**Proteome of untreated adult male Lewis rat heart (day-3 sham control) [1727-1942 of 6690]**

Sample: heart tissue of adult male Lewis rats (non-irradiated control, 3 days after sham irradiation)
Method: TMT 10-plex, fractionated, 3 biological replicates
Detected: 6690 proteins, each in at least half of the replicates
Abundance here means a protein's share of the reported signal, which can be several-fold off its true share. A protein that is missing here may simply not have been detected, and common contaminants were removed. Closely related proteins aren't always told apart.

| symbol | name | share (ppm) |
| --- | --- | --- |
| Apmap | Adipocyte plasma membrane-associated protein | 93 |
| Mrps30 | Mitochondrial ribosomal protein S30 | 93 |
| G3bp2 | G3BP stress granule assembly factor 2 | 93 |
| Enpp3 | Ectonucleotide pyrophosphatase/phosphodiesterase family member 3 | 93 |
| Baz1b | Bromodomain adjacent to zinc finger domain protein 1B | 93 |
| Dnajc3 | DnaJ homolog subfamily C member 3 | 93 |
| Usp10 | Ubiquitin carboxyl-terminal hydrolase 10 | 92 |
| Ndufaf6 | NADH dehydrogenase (ubiquinone) complex I, assembly factor 6 | 92 |
| Slc25a15 | Mitochondrial ornithine transporter 1 | 92 |
| Trim7 | Tripartite motif-containing 7 | 92 |
| Tarsl2 | Threonyl-tRNA synthetase-like 2 | 92 |
| Tcerg1 | Tcerg1 protein | 92 |
| M0R6B4 | Uncharacterized protein | 92 |
| Mmaa | Methylmalonic aciduria (Cobalamin deficiency) cblA type (Predicted), isoform CRA_a | 92 |
| Gatb | Glutamyl-tRNA(Gln) amidotransferase subunit B, mitochondrial | 92 |
| Phldb2 | Pleckstrin homology-like domain family B member 2 | 92 |
| Pex1 | Peroxisomal biogenesis factor 1 | 92 |
| Mul1 | Mitochondrial E3 ubiquitin protein ligase 1 | 92 |
| Aimp2 | Aminoacyl tRNA synthase complex-interacting multifunctional protein 2 | 92 |
| Mrpl19 | Mitochondrial ribosomal protein L19 | 92 |
| Coro1b | Coronin | 92 |
| Hagh | Hydroxyacyl glutathione hydrolase | 92 |
| Dnajc7 | DnaJ heat shock protein family (Hsp40) member C7 | 92 |
| Uchl3 | Ubiquitin carboxyl-terminal hydrolase isozyme L3 | 92 |
| Phospho1 | Phosphatase, orphan 1 (Predicted) | 92 |
| Erap1 | Aminopeptidase | 92 |
| Alpk2 | Alpha-kinase 2 | 92 |
| Ddx6 | DEAD-box helicase 6 | 91 |
| Zzef1 | Zinc finger ZZ-type and EF-hand domain-containing 1 | 91 |
| Trim5 | Similar to 9230105E10Rik protein | 91 |
| LOC687508 | RCG54339, isoform CRA_c | 91 |
| Fmnl3 | Formin-like 3 | 91 |
| Rpl38l1 | Large ribosomal subunit protein eL38 | 91 |
| Tiprl | TIP41-like protein | 91 |
| Rps28 | Small ribosomal subunit protein eS28 | 91 |
| Mink1 | Misshapen-like kinase 1 | 91 |
| Rpl35 | Large ribosomal subunit protein uL29 | 91 |
| Faf1 | FAS-associated factor 1 | 91 |
| Atp6v1h | V-type proton ATPase subunit H | 91 |
| Ralgapa1 | Ral GTPase-activating protein subunit alpha-1 | 91 |
| Glrx5 | Glutaredoxin 5 | 90 |
| Igtp | Ac2-233 | 90 |
| Rab3gap1 | Rab3 GTPase-activating protein catalytic subunit | 90 |
| Erp44 |  | 90 |
| Nt5e | 5' nucleotidase, ecto | 90 |
| Slc25a10 | Mitochondrial dicarboxylate carrier | 90 |
| Mpi | Mannose-6-phosphate isomerase | 90 |
| Iqgap2 | IQ motif-containing GTPase-activating protein 2 | 90 |
| Mat2a | S-adenosylmethionine synthase | 90 |
| Hnrnpul1 | Heterogeneous nuclear ribonucleoprotein U-like 1 | 90 |
| Ccdc9b | Coiled-coil domain containing 9B | 90 |
| Map1s | Microtubule-associated protein 1S | 90 |
| Lancl1 | Glutathione S-transferase LANCL1 | 90 |
| Echdc2 | Enoyl CoA hydratase domain-containing 2 | 90 |
| Fblim1 | Filamin-binding LIM protein 1 | 90 |
| Cpq | Carboxypeptidase Q | 90 |
| Kif13a | Kinesin family member 13A | 90 |
| Snrnp70 | Small nuclear ribonucleoprotein U1 subunit 70 | 89 |
| Strn | RCG61894, isoform CRA_a | 89 |
| Nans | N-acetylneuraminate synthase | 89 |
| Sarnp | SAP domain-containing ribonucleoprotein | 89 |
| Gna13 | Guanine nucleotide-binding protein subunit alpha-13 | 89 |
| P97850 | Titin protein homolog | 89 |
| Them4 | Acyl-coenzyme A thioesterase THEM4 | 89 |
| Lclat1 | Lysocardiolipin acyltransferase 1 | 89 |
| Rab3gap2 | Rab3 GTPase-activating protein non-catalytic subunit | 89 |
| Pnn | Pinin, desmosome-associated protein | 89 |
| Acot7 | Acyl-CoA thioesterase 7, isoform CRA_a | 89 |
| Tmx4 | Thioredoxin domain containing 13 | 89 |
| Mroh1 | Maestro heat-like repeat family member 1 | 89 |
| Fasn | Fatty acid synthase | 89 |
| Mrpl44 | Mitochondrial ribosomal protein L44 | 89 |
| Pds5b | Sister chromatid cohesion protein PDS5 homolog B | 89 |
| Slfn5 | Schlafen family member 5 | 89 |
| Fkbp5 | Peptidylprolyl isomerase | 89 |
| Mapre3 | Microtubule-associated protein RP/EB family member 3 | 89 |
| Asmtl | Acetylserotonin O-methyltransferase-like | 89 |
| Khdrbs1 | KH domain-containing, RNA-binding, signal transduction-associated protein 1 | 89 |
| Nfu1 | Histone cell cycle regulation defective interacting protein 5 (Predicted), isoform CRA_a | 89 |
| Lrrc59 | Leucine-rich repeat-containing protein 59 | 89 |
| Otub1 | Ubiquitin thioesterase OTUB1 | 88 |
| Vps4a | Vacuolar protein sorting-associated protein 4A | 88 |
| Mcam | Cell surface glycoprotein MUC18 | 88 |
| Acp6 | Acid phosphatase 6, lysophosphatidic | 88 |
| Cav3 | Caveolin-3 | 88 |
| Rragc | Ras-related GTP-binding C | 88 |
| Tecrl | Steroid 5 alpha-reductase 2-like 2 (Predicted), isoform CRA_b | 88 |
| Dcakd | Dephospho-CoA kinase domain-containing protein | 88 |
| Rad23a | RAD23 homolog A, nucleotide excision repair protein | 88 |
| Emd | Emd protein | 88 |
| Q642A4 | UPF0598 protein C8orf82 homolog | 88 |
| Arhgap10 | Rho GTPase activating protein 10 | 88 |
| Cops7a | COP9 signalosome subunit 7A | 88 |
| Fus | FUS RNA-binding protein | 88 |
| Adcy5 | Adenylate cyclase type 5 | 88 |
| Ccdc22 | Coiled-coil domain-containing protein 22 | 88 |
| S100a13 | S100 calcium-binding protein A13 | 88 |
| Sirt2 | NAD-dependent protein deacetylase | 87 |
| Cd47 | Leukocyte surface antigen CD47 | 87 |
| Nisch | Nischarin | 87 |
| Slc25a46 | Mitochondrial outer membrane protein SLC25A46 | 87 |
| LOC103694869 | Isochorismatase domain-containing protein 1 | 87 |
| Coa3 | Cytochrome C oxidase assembly factor 3 | 87 |
| Acbd3 | Acyl-Coenzyme A binding domain containing 3 | 87 |
| Atp1a3 | Sodium/potassium-transporting ATPase subunit alpha-3 | 87 |
| F12 | Coagulation factor XII | 87 |
| Zyx | Zyxin | 87 |
| Ppp1cb | Serine/threonine-protein phosphatase PP1-beta catalytic subunit | 87 |
| Mprip | Myosin phosphatase Rho-interacting protein | 87 |
| Col4a3 | Collagen type IV alpha 3 chain | 87 |
| Uap1 | UDP-N-acetylglucosamine pyrophosphorylase 1 | 87 |
| Vps33b | Vacuolar protein sorting-associated protein 33B | 87 |
| Aarsd1 | Alanyl-tRNA editing protein Aarsd1 | 87 |
| Cd1d1 | CD1d1 antigen | 87 |
| H2afv | Histone H2A | 86 |
| Capza1 | F-actin-capping protein subunit alpha-1 | 86 |
| Fmo3 | Flavin-containing monooxygenase 3 | 86 |
| Rab3a | Ras-related protein Rab-3A | 86 |
| Fam234a | Protein FAM234A | 86 |
| Tsfm | Elongation factor Ts, mitochondrial | 86 |
| Cd48 | CD48 antigen | 86 |
| Uap1l1 | UDP-N-acetylglucosamine pyrophosphorylase 1-like 1 | 86 |
| Kpna3 | Importin subunit alpha | 86 |
| Picalm | Clathrin-assembly lymphoid myeloid leukemia protein | 86 |
| Ppm1k | Protein phosphatase Mn(2+)-dependent 1K | 86 |
| Sec16a | Protein transport protein sec16 | 86 |
| Pdcl3 | Phosducin-like protein 3 | 86 |
| Icam2 | Intercellular adhesion molecule 2 | 86 |
| Tpd52l2 | Tumor protein D54 | 86 |
| Cpd | Carboxypeptidase D | 86 |
| Htra2 | HtrA serine peptidase 2 | 86 |
| Abhd18 | Protein ABHD18 | 86 |
| Man2c1 | Alpha-mannosidase 2C1 | 86 |
| Micall1 | MICAL-like protein 1 | 86 |
| Swap70 | SWAP complex protein (Predicted), isoform CRA_b | 86 |
| Exoc1 | Exocyst complex component 1 | 86 |
| Rpl19 | Large ribosomal subunit protein eL19 | 85 |
| Acyp2 | Acylphosphatase-2 | 85 |
| Cr1l | Complement component receptor 1-like protein | 85 |
| Tom1 | Target of myb1 homolog (Chicken) | 85 |
| Mcee | Methylmalonyl CoA epimerase | 85 |
| Hras | GTPase HRas | 85 |
| Map2k4 | Mitogen-activated protein kinase kinase 4 | 85 |
| Q64LD0 | Zinc responsive protein ZD10B | 85 |
| Appl1 | Adaptor protein, phosphotyrosine-interacting with PH domain and leucine zipper 1 | 85 |
| Mapk9 | Mitogen-activated protein kinase 9 | 85 |
| Cryz | Quinone oxidoreductase | 85 |
| Pcyt1a | Choline-phosphate cytidylyltransferase A | 85 |
| Srp54 | Signal recognition particle subunit SRP54 | 85 |
| Jcad | Junctional cadherin 5-associated | 85 |
| Atl2 | Atlastin GTPase 2 | 85 |
| Hdgf | Hepatoma-derived growth factor | 85 |
| Pgrmc2 | Membrane-associated progesterone receptor component 2 | 85 |
| Ube4b | Ubiquitination factor E4B | 85 |
| D2hgdh | D2hgdh protein | 85 |
| Pdk4 | Pyruvate dehydrogenase kinase, isoenzyme 4 | 85 |
| Nt5c1a | 5'-nucleotidase, cytosolic IA | 85 |
| Uba2 | SUMO-activating enzyme subunit 2 | 84 |
| Tns2 | Tensin 2 | 84 |
| Ptpn23 | Tyrosine-protein phosphatase non-receptor type 23 | 84 |
| Epdr1 | Mammalian ependymin-related protein 1 | 84 |
| Gna11 | Guanine nucleotide-binding protein subunit alpha-11 | 84 |
| Snx27 | Sorting nexin family member 27, isoform CRA_b | 84 |
| Kyat1 | Kynurenine--oxoglutarate transaminase 1 | 84 |
| Csnk1d | Casein kinase I isoform delta | 84 |
| Arvcf | Splicing regulator ARVCF | 84 |
| Polr2a | DNA-directed RNA polymerase subunit | 84 |
| Serpina3m | Serine protease inhibitor A3M | 84 |
| Asap2 | ArfGAP with SH3 domain, ankyrin repeat and PH domain 2 | 84 |
| Tmod4 | Tropomodulin 4 | 84 |
| Crip1 | Cysteine-rich protein 1 | 84 |
| Pald1 | Phosphatase domain-containing, paladin 1 | 84 |
| Comt | Catechol-O-methyltransferase, isoform CRA_a | 84 |
| Scamp1 | Secretory carrier-associated membrane protein 1 | 84 |
| Trmt10c | tRNA methyltransferase 10 homolog C | 84 |
| Tsc22d4 | TSC22 domain family protein 4 | 83 |
| Hdgfl2 | Hepatoma-derived growth factor-related protein 2 | 83 |
| Cyb5a | Cytochrome b5 | 83 |
| Podxl | Podocalyxin | 83 |
| Nae1 | NEDD8-activating enzyme E1 regulatory subunit | 83 |
| Cd59 | CD59 glycoprotein | 83 |
| Mrps26 | Small ribosomal subunit protein mS26 | 83 |
| Dhx30 | Putative ATP-dependent RNA helicase DHX30 | 83 |
| Puf60 | Poly(U)-binding-splicing factor PUF60 | 83 |
| Mrpl47 | Mitochondrial ribosomal protein L47 | 83 |
| Q38PG1 | AHNAK 1 | 83 |
| Zc3h15 | Zinc finger CCCH domain-containing protein 15 | 83 |
| Ctsb | Cathepsin B | 83 |
| Birc6 | Baculoviral IAP repeat-containing 6 | 83 |
| Ssbp1 | Single-stranded DNA-binding protein, mitochondrial | 83 |
| Btf3 | Transcription factor BTF3 | 82 |
| Mettl7a | Methyltransferase like 7A, isoform CRA_b | 82 |
| Pitpnb | Phosphatidylinositol transfer protein beta isoform | 82 |
| Vwa1 | von Willebrand factor A domain-containing protein 1 | 82 |
| Pkp4 | Plakophilin 4 | 82 |
| Slc4a3 | Anion exchange protein 3 | 82 |
| Nek9 | NIMA-related kinase 9 | 82 |
| Lypla1 | Acyl-protein thioesterase 1 | 82 |
| Akt1 | RAC-alpha serine/threonine-protein kinase | 82 |
| Epm2aip1 | EPM2A-interacting protein 1 | 82 |
| Memo1 | Protein MEMO1 | 82 |
| Ilvbl | IlvB (Bacterial acetolactate synthase)-like (Predicted), isoform CRA_c | 82 |
| Akr1c9 | 3-alpha-hydroxysteroid dehydrogenase | 82 |
| Nefl | Neurofilament light polypeptide | 82 |
| Gsta1 | Glutathione S-transferase | 82 |
| Akap13 | A-kinase anchor protein 13 | 81 |
| Lipt1 | Lipoyltransferase 1 | 81 |
| Uqcc2 | Ubiquinol-cytochrome-c reductase complex assembly factor 2 | 81 |
| Rrm1 | Ribonucleoside-diphosphate reductase | 81 |
| Tmem126a | Transmembrane protein 126A | 81 |
| Ube4a | Ubiquitin conjugation factor E4 A | 81 |
| Lsamp | Limbic system-associated membrane protein | 81 |
| Ero1a | ERO1-like protein alpha | 81 |
| Dcaf11 | DDB1- and CUL4-associated factor 11 | 81 |
| Slc25a34 | Solute carrier family 25 member 34 | 81 |
| Prrc2a | Protein PRRC2A | 81 |